## Schizosaccharomyces pombe pmt3 Ubiquitin-like protein pmt3/smt3

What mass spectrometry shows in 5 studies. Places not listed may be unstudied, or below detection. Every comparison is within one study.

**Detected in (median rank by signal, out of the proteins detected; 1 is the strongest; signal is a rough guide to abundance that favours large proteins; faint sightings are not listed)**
- cultured cells  #930 of 2400 (3 studies, 830 to 1400)

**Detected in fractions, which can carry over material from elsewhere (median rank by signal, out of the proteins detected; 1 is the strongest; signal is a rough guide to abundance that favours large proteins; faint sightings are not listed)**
- cultured cells, culture medium  #220 of 2800 (1 study)

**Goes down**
- thiamine (6 h, slp1 repression) vs 0 h [fission yeast p41-nmt1:slp1 cells grown in EMM]: 1.6-fold (n=4)

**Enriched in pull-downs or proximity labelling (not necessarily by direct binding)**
- GFP-CENP-A (Cnp1) pull-down vs untagged control [anti-GFP pull-downs of MNase-solubilized chromatin from fission yeast cells]: quantified only in GFP-CENP-A bait (n=4)